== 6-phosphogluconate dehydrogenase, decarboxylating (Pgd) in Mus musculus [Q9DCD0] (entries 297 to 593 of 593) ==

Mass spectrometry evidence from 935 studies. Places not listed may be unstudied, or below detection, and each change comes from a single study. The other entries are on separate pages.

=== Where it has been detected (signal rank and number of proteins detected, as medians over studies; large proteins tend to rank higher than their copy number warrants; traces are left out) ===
- heart infarct border zone  rank 610 of 2900 (1 study)
- LSK hematopoietic stem and progenitor cells  rank 440 of 1500 (1 study)
- mini-oocytes  rank 880 of 6000 (1 study)
- heart left ventricle  rank 570 of 2500 (8 studies, middle half 400 to 890)
- brainstem  rank 660 of 3300 (1 study)
- cerebellum  rank 780 of 4500 (10 studies, middle half 670 to 910)
- intestinal dendritic cells  rank 280 of 580 (1 study)
- hepatocytes  rank 750 of 3900 (5 studies, 220 to 2300)
- liver-recruited macrophages  rank 820 of 4600 (1 study)
- cecal submucosal edema  rank 540 of 2100 (1 study)
- kidney medullary cells  rank 780 of 4200 (1 study)
- glomerular endothelial cells  rank 780 of 4000 (1 study)
- cerebral cortex  rank 830 of 4500 (15 studies, middle half 680 to 1100)
- intestinal crypts  rank 760 of 3800 (2 studies, 600 to 910)
- dendritic cells  rank 290 of 560 (1 study)
- forebrain excitatory neurons  rank 850 of 4700 (1 study)
- right ventricle  rank 860 of 4800 (4 studies, 610 to 1000)
- urine  rank 450 of 1300 (2 studies, 360 to 530)
- ventral mesencephalon  rank 480 of 1500 (1 study)
- striatum  rank 880 of 4900 (10 studies, middle half 860 to 940)
- tibialis anterior muscle  rank 570 of 2000 (3 studies, 370 to 1100)
- late 1-cell embryo  rank 930 of 5200 (2 studies)
- blood serum  rank 340 of 680 (2 studies, 240 to 440)
- brain  rank 870 of 4400 (43 studies, middle half 640 to 960)
- aortic arch  rank 580 of 1900 (2 studies, 530 to 630)
- olfactory bulb  rank 800 of 3600 (3 studies, 680 to 1100)
- blood plasma (Mus musculus with Candida albicans)  rank 280 of 450 (1 study)
- MII oocytes  rank 960 of 5200 (3 studies, 880 to 1000)
- seminal vesicle  rank 320 of 560 (1 study)
- skeletal muscle  rank 770 of 3200 (16 studies, middle half 650 to 930)
- heart  rank 800 of 3500 (34 studies, middle half 630 to 1000)
- cardiomyocytes  rank 580 of 1800 (3 studies, 530 to 790)
- left ventricle  rank 940 of 4700 (6 studies, 380 to 950)
- 4-cell embryo  rank 570 of 1700 (4 studies, 370 to 790)
- corpus callosum  rank 1000 of 5100 (2 studies, 940 to 1100)
- frontal cortex  rank 1000 of 5400 (2 studies, 1000 to 1100)
- hippocampus  rank 940 of 4300 (41 studies, middle half 730 to 1100)
- cortex  rank 830 of 3400 (4 studies, 740 to 920)
- mixed forebrain culture  rank 830 of 3300 (1 study)
- oocytes and preimplantation embryos  rank 740 of 2600 (1 study)
- germinal vesicle oocytes  rank 910 of 3800 (2 studies, 830 to 1000)
- induced regulatory T cells  rank 920 of 3800 (1 study)
- blood plasma  rank 490 of 1000 (6 studies, 360 to 710)
- medial forebrain bundle  rank 610 of 1500 (1 study)
- lung endothelial cells  rank 490 of 900 (1 study)
- oocytes  rank 750 of 2000 (7 studies, 520 to 1200)
- cecal contents (microbial community with Mus musculus)  rank 720 of 1800 (1 study)
- gastrocnemius muscle  rank 940 of 3100 (6 studies, 340 to 1100)
- cerebrospinal fluid  rank 750 of 1900 (3 studies, 700 to 870)
- triceps brachii muscle  rank 770 of 2000 (1 study)
- nucleus accumbens  rank 750 of 1900 (3 studies, 650 to 990)
- 2-cell embryo  rank 770 of 1800 (2 studies, 710 to 820)
- caudate putamen  rank 680 of 1500 (1 study)
- superior mesenteric artery  rank 890 of 2400 (1 study)
- KP-1 cells  rank 1200 of 3600 (1 study)
- pancreatic ductal adenocarcinoma xenograft (Homo sapiens with Mus musculus)  rank 1100 of 2800 (1 study)
- aortic root  rank 1000 of 2400 (1 study)
- cultured hippocampal neurons  rank 1400 of 4400 (1 study)
- dentate gyrus granule cell layer  rank 1300 of 3700 (1 study)
- full-grown oocytes  rank 1200 of 3200 (2 studies, 1100 to 1300)
- medial prefrontal cortex  rank 1000 of 2400 (1 study)
- dentate gyrus  rank 1300 of 3800 (2 studies, 980 to 1700)
- 1-cell embryo  rank 970 of 2000 (2 studies, 830 to 1100)
- metaphase II oocytes  rank 880 of 1600 (1 study)
- renal proximal tubule cells  rank 990 of 2000 (1 study)
- motor cortex  rank 1000 of 2100 (1 study)
- quadriceps muscle  rank 1200 of 3100 (3 studies, 420 to 1400)
- dorsal root ganglion macrophages  rank 980 of 1900 (1 study)
- mammary xenograft tumor (Homo sapiens with Mus musculus)  rank 2200 of 8100 (1 study)
- hippocampal CA pyramidal cell layer  rank 1600 of 3800 (1 study)
- MIN6 cells  rank 2000 of 5600 (2 studies, 1200 to 2900)
- Purkinje cells  rank 1800 of 2600 (1 study)
- hippocampal graft (Homo sapiens with Mus musculus)  rank 3400 of 7600 (1 study)

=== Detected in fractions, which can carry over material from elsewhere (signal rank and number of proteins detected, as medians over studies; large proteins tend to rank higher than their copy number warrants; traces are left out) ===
- bone marrow neutrophils, neutrophil extracellular traps  rank 11 of 4600 (1 study)
- bone marrow neutrophils, neutrophil extracellular traps (Mus musculus with SFTS virus)  rank 16 of 4200 (1 study)
- bone marrow-derived macrophages, culture medium  rank 10 of 1200 (1 study)
- cancer-associated fibroblasts, culture medium  rank 31 of 3400 (1 study)
- bone marrow c-Kit+ cells, culture medium  rank 19 of 1000 (1 study)
- gonadal white adipocytes, culture medium  rank 51 of 6900 (1 study)
- bone marrow, cytoplasm  rank 62 of 7300 (1 study)
- embryonic fibroblasts, cytoplasm  rank 60 of 2000 (1 study)
- hepatocytes, culture medium  rank 51 of 1400 (1 study)
- small intestine, extracellular vesicles  rank 43 of 900 (1 study)
- 9091 pancreatic cancer cells, culture medium  rank 80 of 2700 (1 study)
- RAW264.7 cells, culture medium  rank 46 of 680 (1 study)
- MH-S cells, extracellular vesicles  rank 120 of 4300 (1 study)
- C2C12 cells, cytoplasm  rank 160 of 6900 (1 study)
- fibroblasts, culture medium  rank 92 of 1900 (2 studies, 66 to 120)
- spleen macrophages, culture medium  rank 38 of 280 (1 study)
- pancreatic cancer cells, culture medium  rank 130 of 2800 (1 study)
- astrocytes, culture medium  rank 140 of 3400 (1 study)
- Tm1 cells, culture medium  rank 79 of 940 (1 study)
- 8661 pancreatic cancer cells, culture medium  rank 140 of 2600 (1 study)
- bone marrow-derived macrophages, extracellular vesicles  rank 78 of 830 (1 study)
- Renca cells, extracellular vesicles  rank 79 of 840 (1 study)
- mesothelial cells, cytosol  rank 180 of 4200 (1 study)
- SCLC cells, extracellular vesicles  rank 150 of 2300 (1 study)
- Melan-A cells, extracellular vesicles  rank 98 of 830 (1 study)
- stem cells, chromatin  rank 240 of 4300 (1 study)
- cortical cultures, culture medium (Mus musculus with Human alphaherpesvirus 1)  rank 190 of 2600 (1 study)
- intestinal organoids, mitochondria  rank 190 of 2700 (1 study)
- lung, soluble fraction  rank 160 of 1900 (1 study)
- primary myoblasts, cytoplasm  rank 240 of 3800 (1 study)
- embryonic fibroblasts, membranes  rank 240 of 3700 (1 study)
- Melan-a cells, culture medium  rank 120 of 850 (1 study)
- retina photoreceptor segments, photoreceptor segments  rank 220 of 3000 (1 study)
- retina outer nuclear layer, outer nuclear layer  rank 230 of 3200 (1 study)
- RAW264.7 cells, phagosomes  rank 220 of 2800 (1 study)
- cortical neurons, membranes  rank 190 of 2100 (1 study)
- cortical cultures, culture medium  rank 210 of 2500 (1 study)
- reprogrammed hepatocytes, culture medium  rank 190 of 1700 (1 study)
- 3T3-J2 fibroblasts, culture medium  rank 150 of 1100 (1 study)
- embryonic fibroblasts, culture medium  rank 230 of 2300 (2 studies, 190 to 270)
- small intestinal epithelial cells, cytosol  rank 340 of 4900 (1 study)
- lung, nuclear extract  rank 420 of 7400 (1 study)
- mast cell intracellular traps, secretome  rank 100 of 440 (1 study)
- MC38 cells, culture medium  rank 220 of 1800 (1 study)
- brain endothelial cells, culture medium  rank 230 of 2000 (1 study)
- bone marrow, membranes  rank 480 of 8500 (1 study)
- lung, insoluble fraction  rank 240 of 2000 (1 study)
- C2C12 myotubes, culture medium  rank 190 of 1200 (1 study)
- mesothelial cells, membranes  rank 420 of 6000 (1 study)
- 4T1 cells, extracellular vesicles  rank 190 of 1100 (1 study)
- embryonic stem cells, cytosol  rank 330 of 3300 (1 study)
- epiblast stem cells, chromatin  rank 360 of 4000 (1 study)
- cortical neuron neurites, neurites  rank 390 of 4500 (1 study)
- liver, extracellular vesicles  rank 220 of 1400 (1 study)
- E0771 LM2 cells, plasma membrane  rank 340 of 3300 (1 study)
- pancreatic cancer cell lines, culture medium  rank 150 of 650 (1 study)
- T-cell blasts, T-cell immunological synaptosomes  rank 340 of 3300 (1 study)
- early differentiated embryonic stem cells, chromatin  rank 390 of 4200 (1 study)
- embryonic stem cells, nucleus  rank 390 of 4200 (1 study)
- brain microvessels, microvascular fragments  rank 590 of 9100 (1 study)
- cultured cancer cell lines, extracellular vesicles  rank 240 of 1400 (1 study)
- K7M2 cells, extracellular vesicles  rank 190 of 700 (1 study)
- liver, cytoplasm  rank 580 of 6600 (1 study)
- liver, post-nuclear supernatant  rank 450 of 3800 (1 study)
- lung, extracellular vesicles  rank 450 of 3600 (1 study)
- cytotoxic T cells, culture medium  rank 240 of 1000 (1 study)
- hepatic stellate cells, cytosol  rank 430 of 3100 (1 study)
- lung, integral membranes  rank 360 of 2200 (1 study)
- Neuro-2a cells, soluble fraction  rank 280 of 1300 (1 study)
- brain, synaptic vesicles  rank 460 of 3100 (1 study)
- MC3T3-E1 cells, matrix vesicles  rank 340 of 1600 (1 study)
- iKras PDAC cells, OOPS organic phase  rank 430 of 2600 (1 study)
- T-cell blasts, exosomes  rank 480 of 3100 (1 study)
- TKE2 cells, extracellular vesicles  rank 290 of 1200 (1 study)
- hippocampus, cytosol  rank 770 of 7800 (1 study)
- brown adipose tissue, mitochondria  rank 310 of 1200 (3 studies, 300 to 1100)
- cortical neuron soma, soma  rank 680 of 5800 (1 study)
- dermal microvascular endothelial cells, extracellular vesicles  rank 520 of 3300 (1 study)
- urinary bladder, integral membranes  rank 390 of 1800 (1 study)
- brain endothelial cells, extracellular vesicles  rank 650 of 4900 (1 study)
- B16-F10 cells, extracellular vesicles  rank 340 of 1300 (1 study)
- skeletal muscle, cytosol  rank 360 of 1500 (1 study)
- cytotoxic T cells, extracellular vesicles  rank 310 of 1100 (2 studies, 170 to 460)
- frontal cortex, synaptosomes  rank 540 of 3000 (1 study)
- pancreas, soluble fraction  rank 620 of 4000 (1 study)
- skeletal muscle, soluble fraction  rank 550 of 3100 (1 study)
- cerebral cortex, cytosol  rank 930 of 8200 (1 study)
- gastrocnemius muscle, soluble fraction  rank 680 of 4300 (1 study)
- embryonic stem cells, chromatin  rank 620 of 3500 (3 studies, 480 to 640)
- bone marrow-derived macrophages, phagosomes  rank 480 of 2100 (1 study)
- kidney, nuclear extract  rank 990 of 7200 (1 study)
- striatum, synaptosomes  rank 1000 of 7800 (1 study)
- liver, membranes  rank 700 of 3500 (1 study)
- liver, nuclear extract  rank 960 of 6500 (1 study)
- primary hepatocytes, culture medium  rank 640 of 2900 (1 study)
- cerebral cortex, synaptoneurosomes  rank 1100 of 8600 (1 study)
- kidney, extracted fraction  rank 580 of 2300 (1 study)
- cerebral cortex, synaptosomes  rank 1100 of 6400 (2 studies, 940 to 1200)
- spinal cord, insoluble fraction  rank 830 of 3800 (1 study)
- small intestinal epithelial cells, membranes  rank 1100 of 6400 (1 study)
- hepatic stellate cells, membranes  rank 850 of 3900 (1 study)
- striatum synaptosomes, synaptosomes  rank 720 of 2500 (1 study)
- brain, membranes  rank 980 of 4600 (1 study)
- iKras PDAC cells, RNA-bound proteins (OOPS interface)  rank 770 of 2600 (1 study)
- heart left ventricle, soluble fraction  rank 1000 of 3800 (1 study)
- brain and spinal cord, myelin  rank 1100 of 4400 (1 study)
- retina, membranes  rank 1100 of 4200 (1 study)
- inferior colliculus, synaptosome-enriched P2 fraction  rank 1200 of 4700 (1 study)
- C2C12 cells, nucleus  rank 1400 of 5800 (1 study)
- hippocampus, synaptosomes  rank 1400 of 5000 (3 studies, 940 to 1500)
- heart, membranes  rank 1400 of 4900 (1 study)

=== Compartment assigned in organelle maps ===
- cytosol  E14TG2a cells, RAW264.7 cells

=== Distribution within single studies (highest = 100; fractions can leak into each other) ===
- blastocyst 100, morula 43, 8-cell embryo 24, 4-cell embryo 21, down to metaphase II oocytes 8
- liver 100, kidney 87, brain 54
- lung 100, thymus 93, spleen 80, kidney 23
- blastocyst 100, morula 69, 8-cell embryo 60, 4-cell embryo 46, down to late 1-cell embryo 28
- cultured microglia 100, BV-2 cells 34, microglia 22
- gonadal adipose tissue 100, bone marrow 80, subcutaneous white adipose tissue 70, stomach 36, down to brain 10
- sciatic nerve 100, paw skin 64, dorsal root ganglion 58, dorsal spinal cord 46
- fractions of neural stem cells: cytosol 100, whole 49, nucleus 10

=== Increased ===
- adipocyte-derived extracellular vesicles from epididymal white adipose tissue of male C57BL/6J mice, isolated by size-exclusion chromatography | obese vs lean mice, SEC-isolated AdEVs | 3-fold (n=4)
- amniotic fluid of mouse fetuses | day 17 vs day 15 | 18-fold (n=3)
- amniotic fluid of mouse fetuses | day 17 vs day 11 | 7-fold (n=3)
- aorta segments of adult male Ldlr-/- mice | angiotensin II infusion vs saline | 1.6-fold (n=48)
- aorta of Ldlr-deficient mice | high-fat diet vs regular chow diet, 6 months | 2-fold (n=4)
- blastocysts from C57BL/6J female x PWK/PhJ male mice, cultured in vitro from 8-cell embryos vs full-grown oocytes of C57BL/6J female mice | blastocyst vs full-grown oocyte | 4.1-fold (n=2)
- blood plasma of haptoglobin-knockout mice | 5 days after Trypanosoma brucei brucei infection vs before infection, in haptoglobin-knockout mice | 1.7-fold (n=4)
- bronchoalveolar lavage fluid of mice | LPS (48 h) vs unchallenged, wild type mice | 2.2-fold
- bronchoalveolar lavage fluid of mice | LPS (48 h) vs unchallenged, mannose receptor knockout mice | 2.5-fold
- crude mitochondrial fraction from brown adipose tissue of adult mice | cold (6 °C) for 7 days vs thermoneutrality (30 °C) | quantified only in cold 7 d (n=3)
- corpus callosum of mice | lysolecithin lesion at 14 dpi vs no injection | 1.5-fold (n=5)
- mouse embryonic fibroblasts and early iPSC colonies during reprogramming with Yamanaka factors | day 3 vs day 0 of reprogramming, wild-type | 2.1-fold (n=3)
- gastrocnemius muscle of adult male mice | COX10 knockout vs wild type | 1.9-fold (n=3)
- mouse embryonic stem cell-derived gastruloids | 48 h vs 0 h | 1.6-fold (n=3)
- medium conditioned for 24 h by gonadal white adipose tissue adipocytes from high-fat-diet-fed mice | medium from Atg7 knockout adipocytes vs medium from wild type adipocytes, both on high-fat diet | 2.2-fold (n=4)
- heart tissue of mice | heterozygous Chchd10 mutant knock-in vs wild type | 1.7-fold (n=4)
- NP-40 soluble fraction of left ventricles of 14-17 week old mice | Rbm20 P635L knock-in vs wild type | 1.4-fold (n=6)
- NP-40 soluble fraction of left ventricles of 14-17 week old mice | Rbm20 R636Q knock-in vs wild type | 1.4-fold (n=6)
- neutrophils differentiated from mouse Hoxb8 cells for 4 days vs mouse Hoxb8 cell-derived progenitors, before differentiation | day 4 neutrophils vs day 0 progenitors, control cells | 4.5-fold (n=3)
- mitochondria-enriched fractions from early-passage intestinal organoids of C57BL/6 mice | Keap1 knockdown vs wild type | 2.1-fold (n=3)
- mini-gut organoids grown from mouse Lgr5+ intestinal stem cells in Matrigel | differentiated enterocyte-like state (Wnt inhibition with IWP-2) vs crypt-like state (Wnt stimulation with CHIR99021) | 1.7-fold (n=3)
- mini-gut organoids grown in Matrigel from mouse Lgr5+ intestinal stem cells | differentiated (Wnt inhibition, IWP-2) vs crypt-like (Wnt stimulation, CHIR99021) | 1.7-fold (n=3)
- Lin-negative leukemia stem cells sorted from spleens of leukemic mice | Slc6a6 (TauT) knockout vs wild type | 1.6-fold (n=5)
- livers of 5-week-old HyD-LIR flox/flox mice | hepatocyte-specific HyD-LIR-Venus expression (Alb-Cre) vs HyD-LIR flox/flox control without Cre | 7.6-fold
- liver of male C57BL/6 mice | CCl4 vs olive oil control | 1.3-fold (n=3)
- livers of adult female mice after 24 h fasting | hepatocyte Tsc1 knockout with RagA GTP vs wild type | 1.7-fold (n=4)
- liver of mice | advanced NASH (fibrotic) vs normal | 1.6-fold (n=8)
- liver of mice | liver-specific Lonp1 knockout vs wild type | 1.7-fold (n=3)
- cytoplasmic fraction of livers from 3-month-old C57BL/6 mice | hepatocyte-specific Atg7 knockout vs control | 14-fold
- cytoplasmic fraction of livers from 3-month-old C57BL/6 mice | hepatocyte Atg7 knockout with p62 S351A vs control | 5.7-fold
- cytoplasmic fraction of livers from 3-month-old C57BL/6 mice | hepatocyte Atg7 knockout with p62 T352A vs control | 2.2-fold
- lung of adult male C57BL/6 mice | LPS vs saline control | 1.5-fold (n=3)
- lung of adult male C57BL/6 mice | LPS plus insulin vs saline control | 1.6-fold (n=3)
- cultured primary mouse mast cells | IgE and IL-33 vs untreated | 1.5-fold (n=4)
- cultured primary mouse mast cells | IL-4 and IL-33 vs untreated | 1.5-fold (n=4)
- cultured primary mouse mast cells | IgE, IL-4 and IL-33 vs untreated | 1.7-fold (n=4)
- matrix vesicles isolated from extracellular matrix of MC3T3-E1 mouse osteoblast cultures | day 21 vs day 7 of osteogenic differentiation | 1.6-fold (n=3)
- SILAC heavy-labelled mouse MIN6 insulinoma cells | lean-mouse adipocyte EVs (SEC) vs vehicle | 1.6-fold (n=4)
- SILAC heavy-labelled mouse MIN6 insulinoma cells | lean-mouse adipocyte EVs (ultracentrifugation) vs vehicle | 1.6-fold (n=4)
- SILAC heavy-labelled mouse MIN6 insulinoma cells | obese-mouse adipocyte EVs (ultracentrifugation) vs vehicle | 1.5-fold (n=4)
- oocyte-like cells (mini-oocytes) induced in culture from mouse embryonic stem cells vs fully grown oocytes collected from ovaries of mice | 4F mini-oocytes (day 21) vs in vivo fully grown oocytes | 1.9-fold (n=3)
- oocyte-like cells (mini-oocytes) induced in culture from mouse embryonic stem cells vs fully grown oocytes collected from ovaries of mice | 8F mini-oocytes (day 21) vs in vivo fully grown oocytes | 2.1-fold (n=3)
- purified monocytic myeloid-derived suppressor cells differentiated ex vivo from bone marrow of C57BL/6 mice vs ex vivo differentiated bone marrow-derived myeloid cells of C57BL/6 mice cultured in B16F0-MCSF conditioned medium | monocytic MDSC vs TAM | 2.2-fold (n=3)
- mouse oocytes and pre-implantation embryos, zona pellucida removed | morula vs 8-cell embryo | 1.7-fold (n=2)
- primary hepatocytes isolated from liver of adult male C57BL/6NTac mice and 2D-cultured vs liver of adult male C57BL/6NTac mice | 24 h 2D culture of primary hepatocytes vs whole liver | 2-fold (n=8)
- right ventricle of mice | Pkp2 conditional knockout vs control | 1.6-fold (n=5)
- skin of mice | skin incision vs sham | 2-fold (n=3)
- back skin of adult mice | imiquimod with vehicle gel vs vehicle gel only | 1.7-fold (n=6)
- subcutaneous white adipose tissue of male C57BL/6J mice | cold (5 °C) vs thermoneutral (30 °C), 3 weeks | 2.7-fold (n=5)
- tears of adult male mice | corneal abrasion (18 h) vs basal, in Pax6+/- mutant mice | 2.3-fold (n=5)
- testis of 11-month-old male mice | human aromatase overexpression (AROM+) vs wild type | 1.6-fold (n=3)
- tibialis anterior muscle of adult C57BL/6 mice electroporated with plasmid | MuRF1 overexpression vs empty vector control | 1.6-fold (n=4)
- white adipose tissue of mice | 5% protein vs 20% protein diet, both high-carbohydrate, wild type | 1.9-fold (n=4)

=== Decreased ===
- interscapular brown adipose tissue of mice | high-fat diet vs normal chow diet | 1.7-fold (n=4)
- cochleae of male BALB/c mice vs cochleae of adult male BALB/c mice | neonatal vs normal-hearing adult | 3.7-fold (n=3)
- EpCAM+ colonic epithelial cells sorted from distal colon of C57BL/6 mice | wild-type C. rodentium-attached cells (6 dpi) vs uninfected | 2.3-fold (n=3)
- EpCAM+ colonic epithelial cells sorted from distal colon of C57BL/6 mice | CRM12 C. rodentium-attached cells (6 dpi) vs uninfected | 2.2-fold (n=3)
- EpCAM+ colonic epithelial cells sorted from distal colon of C57BL/6 mice | C. rodentium-attached vs non-attached cells, wild-type infection at 6 dpi | 1.9-fold (n=3)
- EpCAM+ colonic epithelial cells sorted from distal colon of C57BL/6 mice | C. rodentium-attached vs non-attached cells, CRM12 infection at 6 dpi | 1.9-fold (n=3)
- cultured mouse cells with wild-type ZNG1 | Beng50 vs untreated, wild-type cells | 1.6-fold (n=4)
- mouse embryonic fibroblasts and early iPSC colonies during reprogramming with Yamanaka factors | CYLD-deficient vs wild-type, day 3 of reprogramming | 2.6-fold (n=3)
- mouse embryonic fibroblasts and early iPSC colonies during reprogramming with Yamanaka factors | CYLD-deficient vs wild-type, day 4 of reprogramming | 3.3-fold (n=3)
- mouse E14Tg2a embryonic stem cells | serum/LIF steady state vs 2iL ground state | 1.5-fold (n=3)
- mouse E14Tg2a embryonic stem cells | epiblast-like stem cells (72 h) vs 2iL ground state | 1.7-fold (n=3)
- mouse E14Tg2a embryonic stem cells | 2iL to serum/LIF for 1 day vs 2iL | 1.8-fold (n=3)
- mouse E14Tg2a embryonic stem cells | 2iL to serum/LIF for 7 days vs 2iL | 1.6-fold (n=3)
- leukemia stem cell-enriched GFP+Kit+ bone marrow cells from mice transplanted with LSK cells transduced with an oncogene | AML1-ETO-driven vs MLL-AF9-driven leukemia | 2-fold (n=4)
- liver of adult male C57BL/6J mice | high-fat diet alternating with ketogenic diet vs high-fat diet alone | 1.9-fold (n=2)
- cytoplasmic fraction of livers from 3-month-old C57BL/6 mice | p62 S351A knock-in vs p62 wild type, both with hepatocyte Atg7 knockout | 2.5-fold
- cytoplasmic fraction of livers from 3-month-old C57BL/6 mice | p62 T352A knock-in vs p62 wild type, both with hepatocyte Atg7 knockout | 6.7-fold
- liver of mice | high-fat diet vs low-fat diet | 1.5-fold (n=5)
- mouse prostate cancer MPC3 cells | RNF185 shRNA knockdown vs empty pLKO vector control | 1.5-fold (n=3)
- oocytes isolated from mouse ovaries | postnatal day 5 vs day 2 | 1.6-fold (n=6)

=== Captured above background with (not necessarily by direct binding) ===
- streptavidin pull-downs of biotinylated proteins from BV-2 mouse microglia expressing TurboID alone vs streptavidin pull-downs of biotinylated proteins from untransduced BV-2 mouse microglia | TurboID-expressing cells vs untransduced cells, both with biotin and PBS | 3.6-fold (n=3)
- anti-GR ChIP pull-downs from mouse embryonic fibroblasts | anti-GR pull-down vs IgG pull-down, in wild-type cells | 40-fold (n=3)
- anti-FLAG pull-downs from formaldehyde-crosslinked doxycycline-inducible Dppa3-FLAG mouse embryonic stem cells | DPPA3-FLAG anti-FLAG pull-down vs control IgG | 3.4-fold (n=3)
- streptavidin pull-downs from mouse N2a cells stably expressing myc-APEX2-CCNF | APEX2-CCNF biotinylation with biotin-phenol vs without biotin-phenol | 2.4-fold (n=3)
- anti-HA lysosome immunoprecipitates from mouse Neuro-2a neuroblastoma cells | TMEM192-3xHA anti-HA LysoIP vs untagged background, cells without human APOE | 6.5-fold (n=3)
- anti-HA lysosome immunoprecipitates from mouse Neuro-2a neuroblastoma cells | TMEM192-3xHA anti-HA LysoIP vs untagged background, cells expressing human APOE3 | 22-fold (n=3)
- anti-HA lysosome immunoprecipitates from mouse Neuro-2a neuroblastoma cells | TMEM192-3xHA anti-HA LysoIP vs untagged background, cells expressing human APOE4 | 7.2-fold (n=3)
- sciatic nerve axoplasm of mice, pulled down with biotinylated RNA | B2 SINE 5' fragment RNA pull-down vs biotin-only pull-down | 3.3-fold (n=3)

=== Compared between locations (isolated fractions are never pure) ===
- extracellular vesicles from mouse 4T1 breast cancer cells | MoVes vs small EVs | 1.5-fold higher (n=3)
- extracellular vesicles from mouse 4T1 breast cancer cells | MoVes vs large EVs | 1.6-fold lower (n=3)
- Mus musculus | brain capillary fraction vs whole brain lysate | 4.2-fold lower (n=4)
- Mus musculus | GFP-positive interneurons vs GFP-negative cells, both from sham mice | 2-fold lower (n=6)
- Mus musculus | GFP-positive interneurons vs GFP-negative cells, both sham | 2.4-fold lower (n=6)
- fractions of E14 mouse embryonic stem cells | nuclear extract vs cytosolic fraction | 5.5-fold lower (n=2)
- Mus musculus | kidney vs brain | 1.6-fold higher (n=2)
- Mus musculus | kidney vs brain | 1.7-fold higher (n=2)
- Mus musculus | abscess vs cortex, 4 days post infection | 3.6-fold higher (n=3)
- Mus musculus | abscess vs cortex, 10 days post infection | 7.6-fold higher (n=2)
- Mus musculus | liver vs brain | 1.9-fold higher (n=2)
- Mus musculus | liver vs brain | 1.5-fold higher (n=2)
- Mus musculus | lung vs kidney | 3.9-fold higher (n=3)
- Mus musculus nuclear extract | lung vs liver, ZT7 | 2.2-fold higher (n=3)
- mouse neural stem cells | nucleus vs whole cell input | 4.7-fold lower (n=4)
- mouse neural stem cells | nucleus vs cytosol | 9.3-fold lower (n=4)
- Mus musculus | podocytes vs endothelial cells | 1.6-fold higher (n=5)

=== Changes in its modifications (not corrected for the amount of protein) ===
- S126 phosphorylation (Q9DCD0): mouse 3T3-L1 adipocytes differentiated in culture | chronic insulin vs untreated, both insulin-stimulated | 2.3-fold lower (n=4)
- S126 phosphorylation (Q9DCD0): mouse 3T3-L1 adipocytes differentiated in culture | dexamethasone vs untreated, both insulin-stimulated | 2.6-fold lower (n=4)
- S126 phosphorylation (Q9DCD0): mouse 3T3-L1 adipocytes differentiated in culture | TNF vs untreated, both insulin-stimulated | 1.7-fold lower (n=4)
- S126 phosphorylation (Q9DCD0): mouse 3T3-L1 adipocytes differentiated in culture | dexamethasone vs untreated, both unstimulated | 3.4-fold lower (n=4)
- S126 phosphorylation (Q9DCD0): mouse 3T3-L1 adipocytes differentiated in culture | TNF vs untreated, both unstimulated | 2.2-fold lower (n=4)
- Y242 phosphotyrosine (Q9DCD0): mouse NMuMG mammary epithelial cells stably expressing the indicated construct | Fgfr2 lacking exon 18 vs full-length Fgfr2 | 2.4-fold higher (n=3)